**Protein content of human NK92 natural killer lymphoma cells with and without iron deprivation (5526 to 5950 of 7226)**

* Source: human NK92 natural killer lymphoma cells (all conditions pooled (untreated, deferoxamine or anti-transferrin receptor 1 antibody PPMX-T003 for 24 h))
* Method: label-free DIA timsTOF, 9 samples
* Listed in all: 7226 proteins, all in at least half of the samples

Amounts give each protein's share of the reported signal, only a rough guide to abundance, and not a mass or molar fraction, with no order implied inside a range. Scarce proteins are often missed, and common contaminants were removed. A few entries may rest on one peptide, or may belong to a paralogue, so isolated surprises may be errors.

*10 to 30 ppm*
Symbol	Protein id	Protein name
ABRAXAS1	Q6UWZ7	BRCA1-A complex subunit Abraxas 1
ACADSB	P45954	Short/branched chain specific acyl-CoA dehydrogenase, mitochondrial
ADA2	Q9NZK5	Adenosine deaminase 2
ADAM17	P78536	Disintegrin and metalloproteinase domain-containing protein 17
ALDH1A1	P00352	Aldehyde dehydrogenase 1A1
ALG8	Q9BVK2	Dolichyl pyrophosphate Glc1Man9GlcNAc2 alpha-1,3-glucosyltransferase
ALKBH3	Q96Q83	Alpha-ketoglutarate-dependent dioxygenase alkB homolog 3
AMDHD2	Q9Y303	N-acetylglucosamine-6-phosphate deacetylase
AMZ2	Q86W34	Archaemetzincin-2
ANGEL1	Q9UNK9	Protein angel homolog 1
ANKMY2	Q8IV38	Ankyrin repeat and MYND domain-containing protein 2
AP1S2	P56377	AP-1 complex subunit sigma-2
AP1S3	Q96PC3	AP-1 complex subunit sigma-3
AP3S2	P59780	AP-3 complex subunit sigma-2
APAF1	O14727	Apoptotic protease-activating factor 1
APBB1IP	Q7Z5R6	Amyloid beta A4 precursor protein-binding family B member 1-interacting protein
APLP2	Q06481	Amyloid beta precursor like protein 2
ARB2A	Q8WUF8	Cotranscriptional regulator ARB2A
ARL14EP	Q8N8R7	ARL14 effector protein
ARNT	P27540	Aryl hydrocarbon receptor nuclear translocator
ARV1	Q9H2C2	Protein ARV1
ASAH1	Q13510	Acid ceramidase
ASB1	Q9Y576	Ankyrin repeat and SOCS box protein 1
ASNSD1	Q9NWL6	Asparagine synthetase domain-containing protein 1
ATG2A	Q2TAZ0	Autophagy-related protein 2 homolog A
ATP13A3	Q9H7F0	Polyamine-transporting ATPase 13A3
ATP2B2	Q01814	Plasma membrane calcium-transporting ATPase 2
ATP5MJ	P56378	ATP synthase F(0) complex subunit j, mitochondrial
ATXN1	P54253	Ataxin-1
B2R745	B2R745	Proton-coupled zinc antiporter SLC30A9, mitochondrial
B2R7V4	B2R7V4	cDNA, FLJ93619, highly similar to Homo sapiens PRP4 pre-mRNA processing factor 4 homolog (yeast) (PRPF4), mRNA
B3GNT7	Q8NFL0	UDP-GlcNAc:betaGal beta-1,3-N-acetylglucosaminyltransferase 7
B3KMN2	B3KMN2	cDNA FLJ11695 fis, clone HEMBA1005019, highly similar to Homo sapiens SCC-112 protein (SCC-112), mRNA
B3KPX5	B3KPX5	asparagine--tRNA ligase
B4DF07	B4DF07	cDNA FLJ59487, highly similar to Dedicator of cytokinesis protein 10
B4GALT3	O60512	Beta-1,4-galactosyltransferase 3
B7Z4Q0	B7Z4Q0	ADP-ribosylation factor GTPase-activating protein 3
B7Z8K7	B7Z8K7	cDNA FLJ59112, highly similar to Rho-GTPase-activating protein 25
B7ZAH9	B7ZAH9	cDNA, FLJ79193, highly similar to Beta-1,4-galactosyltransferase 1
BCKDK	O14874	Branched-chain alpha-ketoacid dehydrogenase kinase
BCL2L12	Q9HB09	Bcl-2-like protein 12
BCL3	P20749	B-cell lymphoma 3 protein
BLOC1S4	Q9NUP1	Biogenesis of lysosome-related organelles complex 1 subunit 4
BLTP3A	Q6BDS2	Bridge-like lipid transfer protein family member 3A
BLTP3B	A0JNW5	Bridge-like lipid transfer protein family member 3B
BORCS6	Q96GS4	BLOC-1-related complex subunit 6
BRCA2	P51587	Breast cancer type 2 susceptibility protein
BRD8	H7C127	Bromodomain containing 8
BRD9	Q9H8M2	Bromodomain-containing protein 9
BRIP1	Q9BX63	Fanconi anemia group J protein
BTBD10	Q9BSF8	BTB/POZ domain-containing protein 10
C10orf12	A0PJI9	C10orf12 protein
C1orf174	Q8IYL3	UPF0688 protein C1orf174
C1RL	Q9NZP8	Complement C1r subcomponent-like protein
C9orf72	Q96LT7	Guanine nucleotide exchange factor C9orf72
CABIN1	Q9Y6J0	Calcineurin-binding protein cabin-1
CARD19	Q96LW7	Caspase recruitment domain-containing protein 19
CBX2	Q14781	Chromobox protein homolog 2
CBX6	O95503	Chromobox protein homolog 6
CBX8	Q9HC52	Chromobox protein homolog 8
CCDC102A	Q96A19	Coiled-coil domain-containing protein 102A
CCDC138	Q96M89	Coiled-coil domain-containing protein 138
CD63	P08962	CD63 antigen
CD93	Q9NPY3	Complement component C1q receptor
CDC25C	P30307	M-phase inducer phosphatase 3
CDC42SE2	Q9NRR3	CDC42 small effector protein 2
CDC6	Q99741	Cell division control protein 6 homolog
CDK8	P49336	Cyclin-dependent kinase 8
CENPC	Q03188	Centromere protein C
CENPE	Q02224	Centromere-associated protein E
CENPN	Q96H22	Centromere protein N
CENPP	Q6IPU0	Centromere protein P
CEP135	Q66GS9	Centrosomal protein of 135 kDa
CETP	P11597	Cholesteryl ester transfer protein
CHD1L	Q86WJ1	Chromodomain-helicase-DNA-binding protein 1-like
CHD2	O14647	Chromodomain-helicase-DNA-binding protein 2
CHMP6	Q96FZ7	Charged multivesicular body protein 6
CHPF	Q8IZ52	Chondroitin sulfate synthase 2
CHPF2	Q9P2E5	Chondroitin sulfate glucuronyltransferase
CIC	Q96RK0	Protein capicua homolog
CKLF	Q9UBR5	Chemokine-like factor
CNOT6L	Q96LI5	CCR4-NOT transcription complex subunit 6-like
CNPY4	Q8N129	Protein canopy homolog 4
COA7	Q96BR5	Cytochrome c oxidase assembly factor 7
COMMD6	Q7Z4G1	COMM domain-containing protein 6
COQ10B	Q9H8M1	Coenzyme Q-binding protein COQ10 homolog B, mitochondrial
COQ8A	Q8NI60	Atypical kinase COQ8A, mitochondrial
COX3	A6ZFQ8	Cytochrome c oxidase subunit 3
COX5B	P10606	Cytochrome c oxidase subunit 5B, mitochondrial
COX7A2L	O14548	Cytochrome c oxidase subunit 7A2-like, mitochondrial
CSTF2T	Q9H0L4	Cleavage stimulation factor subunit 2 tau variant
CTC1	Q2NKJ3	CST complex subunit CTC1
CTIF	O43310	CBP80/20-dependent translation initiation factor
CWF19L2	Q2TBE0	CWF19-like protein 2
DCP1B	Q8IZD4	mRNA-decapping enzyme 1B
DDAH2	O95865	Putative hydrolase DDAH2
DENND10	Q8TCE6	DENN domain-containing protein 10
DENND3	A2RUS2	DENN domain-containing protein 3
DHRS7B	Q6IAN0	Dehydrogenase/reductase SDR family member 7B
DKFZp686N04132	Q68CY0	Uncharacterized protein DKFZp686N04132
DMWD	Q09019	Dystrophia myotonica WD repeat-containing protein
DMXL1	Q9Y485	DmX-like protein 1
DNAJC21	Q5F1R6	DnaJ homolog subfamily C member 21
DNMT3B	Q9UBC3	DNA (cytosine-5)-methyltransferase 3B
DOLK	Q9UPQ8	Dolichol kinase
DUS1L	Q6P1R4	tRNA-dihydrouridine(16/17) synthase [NAD(P)(+)]-like
DUSP23	Q9BVJ7	Dual specificity protein phosphatase 23
DZIP3	Q86Y13	E3 ubiquitin-protein ligase DZIP3
EDEM1	Q92611	ER degradation-enhancing alpha-mannosidase-like protein 1
EEF2K	O00418	Eukaryotic elongation factor 2 kinase
EEF2KMT	Q96G04	Protein-lysine N-methyltransferase EEF2KMT
EFR3A	Q14156	Protein EFR3 homolog A
EGLN1	Q9GZT9	Egl nine homolog 1
ELAC1	Q9H777	Zinc phosphodiesterase ELAC protein 1
ELF4	Q99607	ETS-related transcription factor Elf-4
ELMOD2	Q8IZ81	ELMO domain-containing protein 2
ELOVL4	Q9GZR5	Very long chain fatty acid elongase 4
ELP5	Q8TE02	Elongator complex protein 5
EMC9	Q9Y3B6	ER membrane protein complex subunit 9
EML3	Q32P44	Echinoderm microtubule-associated protein-like 3
EMP3	P54852	Epithelial membrane protein 3
EMSY	Q7Z589	BRCA2-interacting transcriptional repressor EMSY
ENTREP1	Q15884	Endosomal transmembrane epsin interactor 1
EPG5	Q9HCE0	Ectopic P granules protein 5 homolog
ERGIC2	Q96RQ1	Endoplasmic reticulum-Golgi intermediate compartment protein 2
ESS2	Q96DF8	Splicing factor ESS-2 homolog
EXTL2	Q9UBQ6	Exostosin-like 2
FAM13B	A0A8I5KSB9	Family with sequence similarity 13 member B
FAM76A	Q8TAV0	Protein FAM76A
FAM78A	Q5JUQ0	Protein FAM78A
FANCE	Q9HB96	Fanconi anemia group E protein
FANCF	Q9NPI8	Fanconi anemia group F protein
FANCG	O15287	Fanconi anemia group G protein
FASLG	P48023	Tumor necrosis factor ligand superfamily member 6
FBXO3	Q9UK99	F-box only protein 3
FBXO4	Q9UKT5	F-box only protein 4
FBXO41	Q8TF61	F-box only protein 41
FBXO46	Q6PJ61	F-box only protein 46
FDX2	Q6P4F2	Ferredoxin-2, mitochondrial
FEM1A	Q9BSK4	Protein fem-1 homolog A
FERRY3	Q9NQ89	Ferry endosomal RAB5 effector complex subunit 3
FEZ2	Q9UHY8	Fasciculation and elongation protein zeta-2
FHIP2A	Q5W0V3	FHF complex subunit HOOK interacting protein 2A
FIG4	Q92562	Polyphosphoinositide phosphatase
FMN2	Q9NZ56	Formin-2
FOXJ3	Q9UPW0	Forkhead box protein J3
G6PC3	Q9BUM1	Glucose-6-phosphatase 3
GALNT4	Q8N4A0	Polypeptide N-acetylgalactosaminyltransferase 4
GAN	Q9H2C0	Gigaxonin
GCSH	P23434	Glycine cleavage system H protein, mitochondrial
GDPGP1	Q6ZNW5	GDP-D-glucose phosphorylase 1
GK	P32189	Glycerol kinase
GLDC	P23378	Glycine dehydrogenase (decarboxylating), mitochondrial
GNB5	O14775	Guanine nucleotide-binding protein subunit beta-5
GNG5	P63218	Guanine nucleotide-binding protein G(I)/G(S)/G(O) subunit gamma-5
GOLGA5	Q8TBA6	Golgin subfamily A member 5
GON7	Q9BXV9	EKC/KEOPS complex subunit GON7
GPD1L	Q8N335	Glycerol-3-phosphate dehydrogenase 1-like protein
GPRIN3	Q6ZVF9	G protein-regulated inducer of neurite outgrowth 3
GPSM3	Q9Y4H4	G-protein-signaling modulator 3
GPX4	R4GNE4	Glutathione peroxidase
H0YIV9	H0YIV9	Glutamyl-tRNA(Gln) amidotransferase subunit C, mitochondrial
HMGN5	P82970	High mobility group nucleosome-binding domain-containing protein 5
HMGXB4	Q9UGU5	HMG domain-containing protein 4
HOXB4	P17483	Homeobox protein Hox-B4
HPGDS	O60760	Hematopoietic prostaglandin D synthase
HSD17B8	Q92506	(3R)-3-hydroxyacyl-CoA dehydrogenase
IBTK	Q9P2D0	Inhibitor of Bruton tyrosine kinase
IDS	P22304	Iduronate 2-sulfatase
IFI44	Q8TCB0	Interferon-induced protein 44
IFIT3	O14879	Interferon-induced protein with tetratricopeptide repeats 3
IFNGR1	P15260	Interferon gamma receptor 1
IGLL5/IGLC1	B9A064	Immunoglobulin lambda-like polypeptide 5
INO80B	Q9C086	INO80 complex subunit B
INPP4B	O15327	Inositol polyphosphate 4-phosphatase type II
IP6K1	Q92551	Inositol hexakisphosphate kinase 1
IRAK4	Q9NWZ3	Interleukin-1 receptor-associated kinase 4
ITFG2	Q969R8	KICSTOR complex protein ITFG2
ITGA6	P23229	Integrin alpha-6
JADE2	Q9NQC1	E3 ubiquitin-protein ligase Jade-2
JAKMIP1	Q96N16	Janus kinase and microtubule-interacting protein 1
KALRN	O60229	Kalirin
KATNA1	O75449	Katanin p60 ATPase-containing subunit A1
KATNBL1	Q9H079	KATNB1-like protein 1
KBTBD2	Q8IY47	Kelch repeat and BTB domain-containing protein 2
KIF20A	O95235	Kinesin-like protein KIF20A
KIF3B	O15066	Kinesin-like protein KIF3B
KLC4	Q9NSK0	Kinesin light chain 4
KLHL12	Q53G59	Kelch-like protein 12
L3MBTL3	Q96JM7	Lethal(3)malignant brain tumor-like protein 3
LIM2	P55344	Lens fiber membrane intrinsic protein
LIN37	Q96GY3	Protein lin-37 homolog
LLGL1	Q15334	Lethal(2) giant larvae protein homolog 1
LOC136321	A4D1Q5	Ribosomal protein L15
LOC401327	A4D1V8	Similar to sequence-specific single-stranded-DNA-binding protein
LPP	Q93052	Lipoma-preferred partner
LSM11	P83369	U7 snRNA-associated Sm-like protein LSm11
LYPLAL1	Q5VWZ2	Lysophospholipase-like protein 1
LYRM4	Q9HD34	LYR motif-containing protein 4
LYST	Q99698	Lysosomal-trafficking regulator
MAML1	Q92585	Mastermind-like protein 1
MAN1B1	Q9UKM7	Endoplasmic reticulum mannosyl-oligosaccharide 1,2-alpha-mannosidase
MANBA	O00462	Beta-mannosidase
MAP3K1	Q13233	Mitogen-activated protein kinase kinase kinase 1
MAP3K2	Q9Y2U5	Mitogen-activated protein kinase kinase kinase 2
MAP7D3	Q8IWC1	MAP7 domain-containing protein 3
MAPK12	P53778	Mitogen-activated protein kinase 12
MAPKAP1	Q9BPZ7	Target of rapamycin complex 2 subunit MAPKAP1
MBIP	Q9NS73	MAP3K12-binding inhibitory protein 1
MCUB	Q9NWR8	Calcium uniporter regulatory subunit MCUb, mitochondrial
MDFIC	Q9P1T7	MyoD family inhibitor domain-containing protein
MED18	Q9BUE0	Mediator of RNA polymerase II transcription subunit 18
MED6	O75586	Mediator of RNA polymerase II transcription subunit 6
METAP1D	Q6UB28	Methionine aminopeptidase 1D, mitochondrial
METTL9	Q9H1A3	Protein-L-histidine N-pros-methyltransferase
MFN1	Q8IWA4	Mitofusin-1
MFSD9	Q8NBP5	Major facilitator superfamily domain-containing protein 9
MICU1	Q9BPX6	Calcium uptake protein 1, mitochondrial
MIEF1	Q9NQG6	Mitochondrial dynamics protein MIEF1
MIER1	Q8N108	Mesoderm induction early response protein 1
MLEC	Q14165	Malectin
MLH3	Q9UHC1	DNA mismatch repair protein Mlh3
MON1A	Q86VX9	Vacuolar fusion protein MON1 homolog A
MRM2	Q9UI43	rRNA methyltransferase 2, mitochondrial
MRPL35	Q9NZE8	Large ribosomal subunit protein bL35m
MRPL57	Q9BQC6	Large ribosomal subunit protein mL63
MRPS16	Q9Y3D3	Small ribosomal subunit protein bS16m
MRS2	Q9HD23	Magnesium transporter MRS2 homolog, mitochondrial
MSANTD2	Q6P1R3	Myb/SANT-like DNA-binding domain-containing protein 2
MSL2	Q9HCI7	E3 ubiquitin-protein ligase MSL2
MSL3	Q8N5Y2	MSL complex subunit 3
MTERF4	H7C316	Mitochondrial transcription termination factor 4
MTNAP1	Q9BSJ5	Mitochondrial nucleoid-associated protein 1
MTRF1	O75570	Peptide chain release factor 1, mitochondrial
MTX3	Q5HYI7	Metaxin-3
MVK	Q03426	Mevalonate kinase
MYBL1	P10243	Myb-related protein A
MYO19	Q96H55	Unconventional myosin-XIX
N4BP2	Q86UW6	NEDD4-binding protein 2
NAA38	Q9BRA0	N-alpha-acetyltransferase 38, NatC auxiliary subunit
NADK2	Q4G0N4	NAD kinase 2, mitochondrial
NAGA	P17050	Alpha-N-acetylgalactosaminidase
NARF	Q9UHQ1	Nuclear prelamin A recognition factor
NCOA7	Q8NI08	Nuclear receptor coactivator 7
NDFIP1	Q9BT67	NEDD4 family-interacting protein 1
NDUFA1	O15239	NADH dehydrogenase [ubiquinone] 1 alpha subcomplex subunit 1
NEDD1	Q8NHV4	Protein NEDD1
NFATC3	Q12968	Nuclear factor of activated T-cells, cytoplasmic 3
NFKBIE	O00221	NF-kappa-B inhibitor epsilon
NFKBIL1	Q9UBC1	NF-kappa-B inhibitor-like protein 1
NFRKB	Q6P4R8	Nuclear factor related to kappa-B-binding protein
NFX1	Q12986	Transcriptional repressor NF-X1
NFYC	Q13952	Nuclear transcription factor Y subunit gamma
NHERF2	Q15599	Na(+)/H(+) exchange regulatory cofactor NHE-RF2
NIPSNAP2	O75323	Protein NipSnap homolog 2
NKTR	P30414	NK-tumor recognition protein
NMT2	O60551	Glycylpeptide N-tetradecanoyltransferase 2
NRDE2	Q9H7Z3	Nuclear exosome regulator NRDE2
NSRP1	Q9H0G5	Nuclear speckle splicing regulatory protein 1
OGFOD3	Q6PK18	2-oxoglutarate and iron-dependent oxygenase domain-containing protein 3
OXSM	Q9NWU1	3-oxoacyl-[acyl-carrier-protein] synthase, mitochondrial
PAN2	Q504Q3	PAN2-PAN3 deadenylation complex catalytic subunit PAN2
PANK3	Q9H999	Pantothenate kinase 3
PARP16	Q8N5Y8	Protein mono-ADP-ribosyltransferase PARP16
PARS2	Q7L3T8	Probable proline--tRNA ligase, mitochondrial
PDCL	Q13371	Phosducin-like protein
PDE4DIP	A0A994J5E0	Phosphodiesterase 4D interacting protein
PDIK1L	Q8N165	Serine/threonine-protein kinase PDIK1L
PEAK1	Q9H792	Inactive tyrosine-protein kinase PEAK1
PET117	Q6UWS5	Protein PET117 homolog, mitochondrial
PFKFB3	Q16875	6-phosphofructo-2-kinase/fructose-2,6-bisphosphatase 3
PHACTR4	Q8IZ21	Phosphatase and actin regulator 4
PHF8	Q9UPP1	Histone lysine demethylase PHF8
PHIP	Q8WWQ0	PH-interacting protein
PHRF1	Q9P1Y6	PHD and RING finger domain-containing protein 1
PIGB	Q92521	GPI alpha-1,2-mannosyltransferase 3
PIGW	Q7Z7B1	Glucosaminyl-phosphatidylinositol-acyltransferase PIGW
PITPNA	Q00169	Phosphatidylinositol transfer protein alpha isoform
PLEC	Q15149	Plectin
PLEKHF2	Q9H8W4	Pleckstrin homology domain-containing family F member 2
PLEKHG2	Q9H7P9	Pleckstrin homology domain-containing family G member 2
PLIN2	Q99541	Perilipin-2
PNKD	Q8N490	Probable thioesterase PNKD
PNPLA2	Q96AD5	Patatin-like phospholipase domain-containing protein 2
POC1A	Q8NBT0	POC1 centriolar protein homolog A
POGK	Q9P215	Pogo transposable element with KRAB domain
POGLUT2	Q6UW63	Protein O-glucosyltransferase 2
POLG2	Q9UHN1	DNA polymerase subunit gamma-2
POLR2M	P0CAP2	DNA-directed RNA polymerase II subunit GRINL1A
POMT2	Q9UKY4	Protein O-mannosyl-transferase 2
PPP2R3B	Q9Y5P8	Serine/threonine-protein phosphatase 2A regulatory subunit B'' subunit beta
PPP2R3C	Q969Q6	Serine/threonine-protein phosphatase 2A regulatory subunit B'' subunit gamma
PPP3R1	P63098	Calcineurin subunit B type 1
PPTC7	Q8NI37	Protein phosphatase PTC7 homolog
PSPH	P78330	Phosphoserine phosphatase
PSTPIP2	Q9H939	Proline-serine-threonine phosphatase-interacting protein 2
PTEN	P60484	Phosphatidylinositol 3,4,5-trisphosphate 3-phosphatase and dual-specificity protein phosphatase PTEN
PXMP2	Q9NR77	Peroxisomal membrane protein 2
Q53F90	Q53F90	GMP synthase (glutamine-hydrolyzing)
RAB33A	Q14088	Ras-related protein Rab-33A
RAB39B	Q96DA2	Ras-related protein Rab-39B
RABEP2	Q9H5N1	Rab GTPase-binding effector protein 2
RABL2B/RABL2A	Q9UNT1	Rab-like protein 2B
RAD51AP1	Q96B01	RAD51-associated protein 1
RASGRP2	Q7LDG7	RAS guanyl-releasing protein 2
RBCK1	Q9BYM8	RanBP-type and C3HC4-type zinc finger-containing protein 1
RBFA	Q8N0V3	Putative ribosome-binding factor A, mitochondrial
RC3H2	Q9HBD1	Roquin-2
RFWD3	Q6PCD5	E3 ubiquitin-protein ligase RFWD3
RFX1	P22670	MHC class II regulatory factor RFX1
RFXAP	O00287	Regulatory factor X-associated protein
RMI1	Q9H9A7	RecQ-mediated genome instability protein 1
RNF168	Q8IYW5	E3 ubiquitin-protein ligase RNF168
RNPEP	Q9H4A4	Aminopeptidase B
RRAGA	Q7L523	Ras-related GTP-binding protein A
RTP4	Q96DX8	Receptor-transporting protein 4
RYBP	Q8N488	RING1 and YY1-binding protein
SARM1	Q6SZW1	NAD(+) hydrolase SARM1
SBNO2	Q9Y2G9	Protein strawberry notch homolog 2
SCNM1	Q9BWG6	Sodium channel modifier 1
SELENOK	Q9Y6D0	Selenoprotein K
SENP6	Q9GZR1	Sentrin-specific protease 6
SEPHS2	Q99611	Selenide, water dikinase 2
SERPINA4	P29622	Kallistatin
SESN2	P58004	Sestrin-2
SGO2	Q562F6	Shugoshin 2
SH3BP5L	Q7L8J4	SH3 domain-binding protein 5-like
SHPRH	Q149N8	E3 ubiquitin-protein ligase SHPRH
SIPA1L1	O43166	Signal-induced proliferation-associated 1-like protein 1
SKAP2	O75563	Src kinase-associated phosphoprotein 2
SLC16A6	O15403	Monocarboxylate transporter 7
SLC38A10	Q9HBR0	Solute carrier family 38 member 10
SLC4A2	P04920	Anion exchange protein 2
SLC7A11	Q9UPY5	Cystine/glutamate transporter
SLU7	O95391	Pre-mRNA-splicing factor SLU7
SNRK	Q9NRH2	SNF-related serine/threonine-protein kinase
SNX14	Q9Y5W7	Sorting nexin-14
SOCS2	O14508	Suppressor of cytokine signaling 2
SP1	P08047	Transcription factor Sp1
SP140L	Q9H930	Nuclear body protein SP140-like protein
SP3	H0Y7L6	Sp3 transcription factor
SP4	Q02446	Transcription factor Sp4
SPA17	Q15506	Sperm surface protein Sp17
SPAG1	Q07617	Sperm-associated antigen 1
SPAG7	O75391	Sperm-associated antigen 7
SPATA2	Q9UM82	Spermatogenesis-associated protein 2
SPECC1L	Q69YQ0	Cytospin-A
SPINDOC	Q9BUA3	Spindlin interactor and repressor of chromatin-binding protein
SREK1	Q8WXA9	Splicing regulatory glutamine/lysine-rich protein 1
SS18	Q15532	Protein SSXT
SSX2IP	Q9Y2D8	Afadin- and alpha-actinin-binding protein
STAP1	Q9ULZ2	Signal-transducing adaptor protein 1
STIL	B7ZLW5	STIL protein
STRADA	Q7RTN6	STE20-related kinase adapter protein alpha
SURF6	O75683	Surfeit locus protein 6
SWAP70	Q9UH65	Switch-associated protein 70
SYNGR2	O43760	Synaptogyrin-2
SYS1	Q8N2H4	Protein SYS1 homolog
SZT2	Q5T011	KICSTOR complex protein SZT2
TAF3	Q5VWG9	Transcription initiation factor TFIID subunit 3
TAMM41	Q96BW9	Phosphatidate cytidylyltransferase, mitochondrial
TBC1D17	Q9HA65	TBC1 domain family member 17
TBC1D22A	Q8WUA7	TBC1 domain family member 22A
TBCEL	Q5QJ74	Tubulin-specific chaperone cofactor E-like protein
TEPSIN	Q96N21	AP-4 complex accessory subunit Tepsin
TEX2	Q8IWB9	Testis-expressed protein 2
TIGAR	Q9NQ88	Fructose-2,6-bisphosphatase TIGAR
TIMM21	Q9BVV7	Mitochondrial import inner membrane translocase subunit Tim21
TM2D3	Q9BRN9	TM2 domain-containing protein 3
TMEM120A	Q9BXJ8	Transmembrane protein 120A
TMEM135	Q86UB9	Transmembrane protein 135
TMEM147	Q9BVK8	BOS complex subunit TMEM147
TMEM167B	Q9NRX6	Protein kish-B
TMEM192	Q8IY95	Transmembrane protein 192
TMEM38B	Q9NVV0	Trimeric intracellular cation channel type B
TMEM87A	Q8NBN3	Transmembrane protein 87A
TMEM87B	Q96K49	Transmembrane protein 87B
TMPPE	Q6ZT21	Transmembrane protein with metallophosphoesterase domain
TMUB2	Q71RG4	Transmembrane and ubiquitin-like domain-containing protein 2
TNFRSF10B	O14763	Tumor necrosis factor receptor superfamily member 10B
TNRC6B	Q9UPQ9	Trinucleotide repeat-containing gene 6B protein
TRAPPC10	P48553	Trafficking protein particle complex subunit 10
TRIM38	O00635	E3 ubiquitin-protein ligase TRIM38
TRIM41	Q8WV44	E3 ubiquitin-protein ligase TRIM41
TRIO	O75962	Triple functional domain protein
TRIP10	Q15642	Cdc42-interacting protein 4
TRMT10A	Q8TBZ6	tRNA methyltransferase 10 homolog A
TRMT5	Q32P41	tRNA (guanine(37)-N(1))-methyltransferase
TRMT61B	Q9BVS5	tRNA (adenine(58)-N(1))-methyltransferase, mitochondrial
TRMU	O75648	Mitochondrial tRNA-specific 2-thiouridylase 1
TSEN2	Q8NCE0	tRNA-splicing endonuclease subunit Sen2
TSEN54	Q7Z6J9	tRNA-splicing endonuclease subunit Sen54
TTC17	A0A994J3X0	Tetratricopeptide repeat domain 17
TTC19	Q6DKK2	Tetratricopeptide repeat protein 19, mitochondrial
TTC21B	Q7Z4L5	Tetratricopeptide repeat protein 21B
TTF1	Q15361	Transcription termination factor 1
TTLL4	Q14679	Tubulin monoglutamylase TTLL4
TUBB	Q9BUU9	Tubulin beta chain
TUBE1	Q9UJT0	Tubulin epsilon chain
TUBGCP5	Q96RT8	Gamma-tubulin complex component 5
TXK	P42681	Tyrosine-protein kinase TXK
TXNL4A	P83876	Thioredoxin-like protein 4A
USP1	O94782	Ubiquitin carboxyl-terminal hydrolase 1
VPS13B	Q7Z7G8	Intermembrane lipid transfer protein VPS13B
VPS13D	Q5THJ4	Intermembrane lipid transfer protein VPS13D
VPS28	Q9UK41	Vacuolar protein sorting-associated protein 28 homolog
VPS41	P49754	Vacuolar protein sorting-associated protein 41 homolog
WDR20	Q8TBZ3	WD repeat-containing protein 20
XPC	Q01831	DNA repair protein complementing XP-C cells
ZBTB1	Q9Y2K1	Zinc finger and BTB domain-containing protein 1
ZBTB11	O95625	Zinc finger and BTB domain-containing protein 11
ZBTB21	Q9ULJ3	Zinc finger and BTB domain-containing protein 21
ZBTB32	Q9Y2Y4	Zinc finger and BTB domain-containing protein 32
ZC3H12A	Q5D1E8	Endoribonuclease ZC3H12A
ZCCHC4	Q9H5U6	rRNA N(6)-adenosine-methyltransferase ZCCHC4
ZDHHC18	Q9NUE0	Palmitoyltransferase ZDHHC18
ZFAND2B	Q8WV99	AN1-type zinc finger protein 2B
ZMIZ1	Q9ULJ6	Zinc finger MIZ domain-containing protein 1
ZMYM1	Q5SVZ6	Zinc finger MYM-type protein 1
ZNF277	Q9NRM2	Zinc finger protein 277
ZNF296	Q8WUU4	Zinc finger protein 296
ZNF444	Q8N0Y2	Zinc finger protein 444
ZNF800	Q2TB10	Zinc finger protein 800
ZSWIM7	Q19AV6	Zinc finger SWIM domain-containing protein 7
ZZZ3	Q8IYH5	ZZ-type zinc finger-containing protein 3